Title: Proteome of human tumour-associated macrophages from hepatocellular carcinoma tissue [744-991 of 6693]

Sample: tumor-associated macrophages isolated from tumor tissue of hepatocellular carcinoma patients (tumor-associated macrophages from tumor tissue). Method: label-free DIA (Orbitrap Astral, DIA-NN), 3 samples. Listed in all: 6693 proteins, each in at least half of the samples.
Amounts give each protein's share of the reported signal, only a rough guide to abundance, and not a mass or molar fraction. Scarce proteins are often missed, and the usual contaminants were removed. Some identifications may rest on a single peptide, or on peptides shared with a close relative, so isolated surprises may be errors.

744. STRBP – Spermatid perinuclear RNA-binding protein [Q96SI9]: 0.021%
745. PPM1G – Protein phosphatase 1G [O15355]: 0.021%
746. G3BP2 – Ras GTPase-activating protein-binding protein 2 [Q9UN86]: 0.021%
747. PPA1 – Inorganic pyrophosphatase [Q15181]: 0.021%
748. U2SURP – U2 snRNP-associated SURP motif-containing protein [O15042]: 0.021%
749. RPS10-NUDT3 – Small ribosomal subunit protein eS10 [A0A1W2PQS6]: 0.021%
750. ITGAM – Integrin alpha-M [P11215]: 0.021%
751. DDX1 – ATP-dependent RNA helicase DDX1 [Q92499]: 0.021%
752. COX7A2 – Cytochrome c oxidase subunit 7A2, mitochondrial [P14406]: 0.02%
753. RPS15A – Small ribosomal subunit protein uS8 [P62244]: 0.02%
754. FAU – Ubiquitin-like FUBI-ribosomal protein eS30 fusion protein [P62861]: 0.02%
755. PACSIN2 – Protein kinase C and casein kinase substrate in neurons protein 2 [Q9UNF0]: 0.02%
756. RUVBL2 – RuvB-like 2 [Q9Y230]: 0.02%
757. COX7C – Cytochrome c oxidase subunit 7C, mitochondrial [P15954]: 0.02%
758. PPP2R1A – Serine/threonine-protein phosphatase 2A 65 kDa regulatory subunit A alpha isoform [P30153]: 0.02%
759. ARPC5L – Actin-related protein 2/3 complex subunit 5-like protein [Q9BPX5]: 0.02%
760. C3 – Complement C3 [P01024]: 0.02%
761. PCBP2 – Poly(rC) binding protein 2 [F8VXH9]: 0.02%
762. COLGALT2 – Procollagen galactosyltransferase 2 [Q8IYK4]: 0.02%
763. CCT8 – T-complex protein 1 subunit theta [P50990]: 0.02%
764. SNRPC – U1 small nuclear ribonucleoprotein C [P09234]: 0.02%
765. MBNL1 – Muscleblind-like protein 1 [Q9NR56]: 0.02%
766. SKP1 – S-phase kinase-associated protein 1 [P63208]: 0.02%
767. MTHFSD – Methenyltetrahydrofolate synthetase domain containing [H3BSB5]: 0.02%
768. PPIH – Peptidyl-prolyl cis-trans isomerase H [O43447]: 0.02%
769. APOBR – Apolipoprotein B receptor [Q0VD83]: 0.02%
770. UFM1 – Ubiquitin-fold modifier 1 [P61960]: 0.02%
771. NES – Nestin [P48681]: 0.02%
772. MMP14 – Matrix metalloproteinase-14 [P50281]: 0.02%
773. PWWP4 – Putative PWWP domain-containing DNA repair factor 4 [A0A494C071]: 0.02%
774. DEK – Protein DEK [P35659]: 0.02%
775. NDUFAB1 – Acyl carrier protein, mitochondrial [O14561]: 0.02%
776. COL6A1 – Collagen alpha-1(VI) chain [P12109]: 0.02%
777. NDUFA10 – NADH dehydrogenase [ubiquinone] 1 alpha subcomplex subunit 10, mitochondrial [O95299]: 0.02%
778. ST13 – Hsc70-interacting protein [P50502]: 0.02%
779. RMDN1 – Regulator of microtubule dynamics protein 1 [Q96DB5]: 0.02%
780. H0YHG0 – DnaJ homolog subfamily C member 14: 0.02%
781. ACTL6A – Actin-like protein 6A [O96019]: 0.02%
782. HCLS1 – Hematopoietic lineage cell-specific protein [P14317]: 0.02%
783. FOXRED1 – FAD-dependent oxidoreductase domain-containing protein 1 [Q96CU9]: 0.02%
784. WDR12 – Ribosome biogenesis protein WDR12 [Q9GZL7]: 0.02%
785. IVD – Isovaleryl-CoA dehydrogenase, mitochondrial [P26440]: 0.02%
786. DDOST – Dolichyl-diphosphooligosaccharide--protein glycosyltransferase 48 kDa subunit [U3KQ84]: 0.02%
787. TBCA – Tubulin-specific chaperone A [O75347]: 0.02%
788. ITGB1 – Integrin beta [E7EUI6]: 0.02%
789. DYNC1H1 – Cytoplasmic dynein 1 heavy chain 1 [Q14204]: 0.02%
790. CAPNS1 – Calpain small subunit 1 [U3KQE2]: 0.02%
791. ACIN1 – Apoptotic chromatin condensation inducer 1 [S4R3H4]: 0.02%
792. CAB39 – Calcium-binding protein 39 [Q9Y376]: 0.02%
793. PRPH – Peripherin [P41219]: 0.02%
794. CCT5 – T-complex protein 1 subunit epsilon [P48643]: 0.02%
795. VASP – Vasodilator-stimulated phosphoprotein [P50552]: 0.02%
796. ACTR3 – Actin-related protein 3 [P61158]: 0.019%
797. YWHAQ – 14-3-3 protein theta [P27348]: 0.019%
798. SUCLA2 – Succinate--CoA ligase [ADP-forming] subunit beta, mitochondrial [Q9P2R7]: 0.019%
799. PLEK – Pleckstrin [P08567]: 0.019%
800. NIPSNAP1 – Protein NipSnap homolog 1 [Q9BPW8]: 0.019%
801. RAB6B – Ras-related protein Rab-6B [Q9NRW1]: 0.019%
802. SUPT6H – Transcription elongation factor SPT6 [Q7KZ85]: 0.019%
803. RPL5 – Large ribosomal subunit protein uL18 [P46777]: 0.019%
804. CHCHD2 – Coiled-coil-helix-coiled-coil-helix domain-containing protein 2 [Q9Y6H1]: 0.019%
805. FIP1L1 – Pre-mRNA 3'-end-processing factor FIP1 [Q6UN15]: 0.019%
806. MMP7 – Matrilysin [P09237]: 0.019%
807. LSM3 – U6 snRNA-associated Sm-like protein LSm3 [P62310]: 0.019%
808. OCIAD1 – OCIA domain-containing protein 1 [Q9NX40]: 0.019%
809. CFAP251 – Cilia- and flagella-associated protein 251 [Q8TBY9]: 0.019%, detected in 2 of 3
810. RBM39 – RNA-binding protein 39 [Q14498]: 0.019%
811. SEC63 – Translocation protein SEC63 homolog [Q9UGP8]: 0.019%
812. GPC4 – Glypican-4 [O75487]: 0.019%
813. RNH1 – Ribonuclease inhibitor [P13489]: 0.019%
814. NFU1 – NFU1 iron-sulfur cluster scaffold homolog, mitochondrial [Q9UMS0]: 0.019%
815. TOR1AIP1 – Torsin-1A-interacting protein 1 [Q5JTV8]: 0.019%
816. SRPRA – Signal recognition particle receptor subunit alpha [P08240]: 0.019%
817. CSTF2T – Cleavage stimulation factor subunit 2 tau variant [Q9H0L4]: 0.019%
818. CPSF6 – Cleavage and polyadenylation specificity factor subunit 6 [Q16630]: 0.019%
819. TRPC1 – Short transient receptor potential channel 1 [P48995]: 0.019%
820. SDF4 – 45 kDa calcium-binding protein [Q9BRK5]: 0.019%
821. CHMP4B – Charged multivesicular body protein 4b [Q9H444]: 0.019%
822. NDUFA2 – NADH dehydrogenase [ubiquinone] 1 alpha subcomplex subunit 2 [O43678]: 0.019%
823. PEBP1 – Phosphatidylethanolamine-binding protein 1 [P30086]: 0.019%
824. HCFC1 – Host cell factor C1 [A6NEM2]: 0.019%
825. SLTM – SAFB-like transcription modulator [Q9NWH9]: 0.019%
826. MAT2A – S-adenosylmethionine synthase isoform type-2 [P31153]: 0.019%
827. PNN – Pinin [Q9H307]: 0.019%
828. HSPA13 – Heat shock 70 kDa protein 13 [P48723]: 0.019%
829. EMG1 – Ribosomal RNA small subunit methyltransferase NEP1 [Q92979]: 0.019%
830. WASH3P – Putative WAS protein family homolog 3 [C4AMC7]: 0.019%
831. SFXN1 – Sideroflexin-1 [Q9H9B4]: 0.019%
832. CEP192 – Centrosomal protein of 192 kDa [Q8TEP8]: 0.019%
833. IQGAP1 – Ras GTPase-activating-like protein IQGAP1 [P46940]: 0.019%
834. DKC1 – H/ACA ribonucleoprotein complex subunit DKC1 [O60832]: 0.019%
835. SPCS3 – Signal peptidase complex subunit 3 [P61009]: 0.019%
836. SMAP2 – Stromal membrane-associated protein 2 [Q8WU79]: 0.019%
837. PPP1CA – Serine/threonine-protein phosphatase PP1-alpha catalytic subunit [P62136]: 0.019%
838. SSR1 – Translocon-associated protein subunit alpha [P43307]: 0.019%
839. PZP – Pregnancy zone protein [P20742]: 0.019%
840. ECI1 – Enoyl-CoA delta isomerase 1, mitochondrial [P42126]: 0.019%
841. MNDA – Myeloid cell nuclear differentiation antigen [P41218]: 0.019%
842. PABPC4 – Polyadenylate-binding protein [A0A7I2V4L7]: 0.019%
843. EIF5A – Eukaryotic translation initiation factor 5A-1 [P63241]: 0.019%
844. H0YC42 – Tumor protein D52: 0.018%
845. RPL10A – Large ribosomal subunit protein uL1 [P62906]: 0.018%
846. RANBP1 – Ran-specific GTPase-activating protein [P43487]: 0.018%
847. DDX39B – DExD-box helicase 39B [H0Y400]: 0.018%
848. SRSF6 – Serine/arginine-rich splicing factor 6 [Q13247]: 0.018%
849. ENY2 – Transcription and mRNA export factor ENY2 [Q9NPA8]: 0.018%
850. SFXN3 – Sideroflexin-3 [Q9BWM7]: 0.018%
851. SARNP – SAP domain-containing ribonucleoprotein [P82979]: 0.018%
852. RPS2 – Small ribosomal subunit protein uS5 [P15880]: 0.018%
853. RAB11B – Ras-related protein Rab-11B [Q15907]: 0.018%
854. PSMD4 – 26S proteasome non-ATPase regulatory subunit 4 [Q5VWC4]: 0.018%
855. ARSB – Arylsulfatase B [P15848]: 0.018%
856. PPIL1 – Peptidyl-prolyl cis-trans isomerase-like 1 [Q9Y3C6]: 0.018%
857. UBE2L3 – Ubiquitin-conjugating enzyme E2 L3 [P68036]: 0.018%
858. TMED10 – Transmembrane emp24 domain-containing protein 10 [P49755]: 0.018%
859. SDF2 – Stromal cell-derived factor 2 [Q99470]: 0.018%
860. CAPNS2 – Calpain small subunit 2 [Q96L46]: 0.018%
861. ADAR – Double-stranded RNA-specific adenosine deaminase [P55265]: 0.018%
862. DES – Desmin [P17661]: 0.018%
863. MRPS22 – Small ribosomal subunit protein mS22 [P82650]: 0.018%
864. NUP93 – Nuclear pore complex protein Nup93 [Q8N1F7]: 0.018%
865. HINT2 – Adenosine 5'-monophosphoramidase HINT2 [Q9BX68]: 0.018%
866. PRPF40A – Pre-mRNA processing factor 40 homolog A [A0A7N4I394]: 0.018%
867. MIX23 – Protein MIX23 [Q4VC31]: 0.018%
868. UQCC2 – Ubiquinol-cytochrome c reductase complex assembly factor 2 [Q9BRT2]: 0.018%
869. SERPINC1 – Antithrombin-III [P01008]: 0.018%
870. PSMB9 – Proteasome subunit beta type-9 [P28065]: 0.018%
871. WDR43 – WD repeat-containing protein 43 [Q15061]: 0.018%
872. TIMM10 – Mitochondrial import inner membrane translocase subunit Tim10 [P62072]: 0.018%
873. ZMYND8 – MYND-type zinc finger-containing chromatin reader ZMYND8 [Q9ULU4]: 0.018%
874. P3H1 – Prolyl 3-hydroxylase 1 [Q32P28]: 0.018%
875. SNRPA1 – U2 small nuclear ribonucleoprotein A' [P09661]: 0.018%
876. VTA1 – Vacuolar protein sorting-associated protein VTA1 homolog [Q9NP79]: 0.018%
877. ECM1 – Extracellular matrix protein 1 [Q16610]: 0.018%
878. YBX1 – Y-box-binding protein 1 [P67809]: 0.018%
879. SMC3 – Structural maintenance of chromosomes protein 3 [Q9UQE7]: 0.018%
880. PPP1CB – Serine/threonine-protein phosphatase PP1-beta catalytic subunit [P62140]: 0.018%
881. DHX15 – ATP-dependent RNA helicase DHX15 [O43143]: 0.018%
882. OS9 – Protein OS-9 [Q13438]: 0.018%
883. EEF1A1P5 – Putative elongation factor 1-alpha-like 3 [Q5VTE0]: 0.018%
884. COMT – Catechol O-methyltransferase [P21964]: 0.018%
885. YBX3 – Y-box-binding protein 3 [P16989]: 0.018%
886. PSMA7 – Proteasome subunit alpha type-7 [O14818]: 0.018%
887. LAMTOR1 – Ragulator complex protein LAMTOR1 [Q6IAA8]: 0.018%
888. SF3B3 – Splicing factor 3B subunit 3 [Q15393]: 0.018%
889. EGR2 – E3 SUMO-protein ligase EGR2 [P11161]: 0.018%
890. ZNF207 – BUB3-interacting and GLEBS motif-containing protein ZNF207 [O43670]: 0.018%
891. PDP1 – [Pyruvate dehydrogenase [acetyl-transferring]]-phosphatase 1, mitochondrial [Q9P0J1]: 0.018%
892. RBM10 – RNA-binding protein 10 [P98175]: 0.017%
893. NOL6 – Nucleolar protein 6 [Q9H6R4]: 0.017%
894. P4HA1 – Prolyl 4-hydroxylase subunit alpha-1 [P13674]: 0.017%
895. DR1 – Protein Dr1 [Q01658]: 0.017%
896. KRR1 – KRR1 small subunit processome component homolog [Q13601]: 0.017%
897. PDHX – Pyruvate dehydrogenase protein X component, mitochondrial [O00330]: 0.017%
898. MRRF – Ribosome-recycling factor, mitochondrial [Q96E11]: 0.017%
899. NUCKS1 – Nuclear ubiquitous casein and cyclin-dependent kinase substrate 1 [Q9H1E3]: 0.017%
900. RPL35A – Large ribosomal subunit protein eL33 [P18077]: 0.017%
901. PSMA3 – Proteasome subunit alpha type-3 [P25788]: 0.017%
902. STX12 – Syntaxin-12 [Q86Y82]: 0.017%
903. CHCHD3 – MICOS complex subunit MIC19 [Q9NX63]: 0.017%
904. RPS11 – Small ribosomal subunit protein uS17 [P62280]: 0.017%
905. PLOD1 – Procollagen-lysine,2-oxoglutarate 5-dioxygenase 1 [Q02809]: 0.017%
906. RUVBL1 – RuvB-like 1 [Q9Y265]: 0.017%
907. AFG2A – ATPase family gene 2 protein homolog A [Q8NB90]: 0.017%
908. PSMA2 – Proteasome subunit alpha type-2 [P25787]: 0.017%
909. CELF2 – CUGBP Elav-like family member 2 [O95319]: 0.017%
910. RPS15 – 40S ribosomal protein S15 [S4R456]: 0.017%
911. ARPC1B – Actin-related protein 2/3 complex subunit 1B [O15143]: 0.017%
912. TCP1 – T-complex protein 1 subunit alpha [P17987]: 0.017%
913. RBM25 – RNA-binding protein 25 [P49756]: 0.017%
914. MMP9 – Matrix metalloproteinase-9 [P14780]: 0.017%
915. ALDH2 – Aldehyde dehydrogenase, mitochondrial [P05091]: 0.017%
916. UPP1 – Uridine phosphorylase 1 [Q16831]: 0.017%
917. HNRNPUL2-BSCL2 – Heterogeneous nuclear ribonucleoprotein U-like protein 2 [H3BQZ7]: 0.017%
918. PMPCA – Peptidase, mitochondrial processing subunit alpha [A0A994J5K1]: 0.017%
919. UBE2I – SUMO-conjugating enzyme UBC9 [P63279]: 0.017%
920. TCIRG1 – V-type proton ATPase 116 kDa subunit a 3 [Q13488]: 0.017%
921. NDUFS1 – NADH-ubiquinone oxidoreductase 75 kDa subunit, mitochondrial [P28331]: 0.017%
922. PRPF38B – Pre-mRNA-splicing factor 38B [Q5VTL8]: 0.017%
923. CLPP – ATP-dependent Clp protease proteolytic subunit, mitochondrial [Q16740]: 0.017%
924. POLR2E – DNA-directed RNA polymerases I, II, and III subunit RPABC1 [P19388]: 0.017%
925. NENF – Neudesin [Q9UMX5]: 0.017%
926. ALDH9A1 – 4-trimethylaminobutyraldehyde dehydrogenase [P49189]: 0.017%
927. MAPRE1 – Microtubule-associated protein RP/EB family member 1 [Q15691]: 0.017%
928. RCC1 – Regulator of chromosome condensation [P18754]: 0.017%
929. TIMM44 – Mitochondrial import inner membrane translocase subunit TIM44 [O43615]: 0.017%
930. MYH9 – Myosin-9 [P35579]: 0.017%
931. FAHD1 – Oxaloacetate tautomerase FAHD1, mitochondrial [Q6P587]: 0.017%
932. DAZAP1 – DAZ-associated protein 1 [Q96EP5]: 0.017%
933. RPS24 – Small ribosomal subunit protein eS24 [P62847]: 0.017%
934. HLA-E – HLA class I histocompatibility antigen, alpha chain E [P13747]: 0.017%
935. PRTFDC1 – Phosphoribosyltransferase domain-containing protein 1 [Q9NRG1]: 0.017%
936. NUP54 – Nucleoporin p54 [Q7Z3B4]: 0.017%
937. CLTB – Clathrin light chain B [P09497]: 0.017%
938. ERLIN1 – Erlin-1 [O75477]: 0.016%
939. FUBP3 – Far upstream element-binding protein 3 [Q96I24]: 0.016%
940. ATP1A1 – Sodium/potassium-transporting ATPase subunit alpha-1 [P05023]: 0.016%
941. SMARCC1 – SWI/SNF complex subunit SMARCC1 [Q92922]: 0.016%
942. GMPS – GMP synthase [glutamine-hydrolyzing] [P49915]: 0.016%
943. COTL1 – Coactosin-like protein [Q14019]: 0.016%
944. CREG1 – Protein CREG1 [O75629]: 0.016%
945. PABPC1 – Polyadenylate-binding protein [A0A7I2YQ88]: 0.016%
946. PNPT1 – Polyribonucleotide nucleotidyltransferase 1, mitochondrial [Q8TCS8]: 0.016%
947. ARHGDIA – Rho GDP-dissociation inhibitor 1 [J3QQX2]: 0.016%
948. LBR – Delta(14)-sterol reductase LBR [Q14739]: 0.016%
949. NDUFA3 – NADH dehydrogenase [ubiquinone] 1 alpha subcomplex subunit 3 [O95167]: 0.016%
950. HMGN1 – Non-histone chromosomal protein HMG-14 [P05114]: 0.016%
951. NOLC1 – Nucleolar and coiled-body phosphoprotein 1 [A0A0A0MRM9]: 0.016%
952. HKDC1 – Hexokinase HKDC1 [Q2TB90]: 0.016%
953. RTRAF – RNA transcription, translation and transport factor protein [Q9Y224]: 0.016%
954. POLR2C – DNA-directed RNA polymerase II subunit RPB3 [P19387]: 0.016%
955. TMTC1 – dolichyl-phosphate-mannose--protein mannosyltransferase [F8VTQ9]: 0.016%
956. PSMB7 – Proteasome subunit beta type-7 [Q99436]: 0.016%
957. CDC5L – Cell division cycle 5-like protein [Q99459]: 0.016%
958. CSNK2B – Casein kinase II subunit beta [P67870]: 0.016%
959. TCERG1 – Transcription elongation regulator 1 [A0A7P0T8N8]: 0.016%
960. SEC16A – Protein transport protein sec16 [A0A8I5KPG1]: 0.016%
961. FAT3 – Protocadherin Fat 3 [Q8TDW7]: 0.016%
962. NOP16 – Nucleolar protein 16 [Q9Y3C1]: 0.016%
963. CCT7 – T-complex protein 1 subunit eta [Q99832]: 0.016%
964. LSM6 – U6 snRNA-associated Sm-like protein LSm6 [P62312]: 0.016%
965. CAPZA2 – F-actin-capping protein subunit alpha-2 [P47755]: 0.016%
966. NCF2 – Neutrophil cytosol factor 2 [P19878]: 0.016%
967. MGAM2 – Probable maltase-glucoamylase 2 [Q2M2H8]: 0.016%
968. TIMM8B – Mitochondrial import inner membrane translocase subunit Tim8 B [Q9Y5J9]: 0.016%
969. MICOS13 – MICOS complex subunit MIC13 [Q5XKP0]: 0.016%
970. CDV3 – Protein CDV3 homolog [Q9UKY7]: 0.016%
971. PHLDB1 – Pleckstrin homology-like domain family B member 1 [Q86UU1]: 0.016%
972. GNL3 – Guanine nucleotide-binding protein-like 3 [Q9BVP2]: 0.016%
973. HLTF – Helicase-like transcription factor [Q14527]: 0.016%
974. SF3B6 – Splicing factor 3B subunit 6 [Q9Y3B4]: 0.016%
975. RPS9 – Small ribosomal subunit protein uS4 [P46781]: 0.016%
976. PPP2CA – Serine/threonine-protein phosphatase 2A catalytic subunit alpha isoform [P67775]: 0.016%
977. GOLGA3 – Golgin subfamily A member 3 [Q08378]: 0.016%
978. TUBA4B – Tubulin-like protein alpha-4B [Q9H853]: 0.016%
979. TCOF1 – Treacle protein [Q13428]: 0.016%
980. G6PD – Glucose-6-phosphate 1-dehydrogenase [P11413]: 0.016%
981. UBQLN1 – Ubiquilin-1 [Q9UMX0]: 0.016%
982. MRPL1 – Large ribosomal subunit protein uL1m [Q9BYD6]: 0.016%
983. RPS27 – Small ribosomal subunit protein eS27 [P42677]: 0.016%
984. CTBP2 – C-terminal-binding protein 2 [P56545]: 0.016%
985. IDH3G – Isocitrate dehydrogenase [NAD] subunit gamma, mitochondrial [P51553]: 0.016%
986. BCL2L2-PABPN1 – BCL2L2-PABPN1 readthrough [A0A7I2V383]: 0.016%
987. ACOX1 – Peroxisomal acyl-coenzyme A oxidase 1 [Q15067]: 0.015%
988. ANKRD12 – Ankyrin repeat domain-containing protein 12 [Q6UB98]: 0.015%
989. SCO1 – Protein SCO1 homolog, mitochondrial [O75880]: 0.015%
990. GGT1 – Glutathione hydrolase 1 proenzyme [P19440]: 0.015%
991. PA2G4 – Proliferation-associated protein 2G4 [Q9UQ80]: 0.015%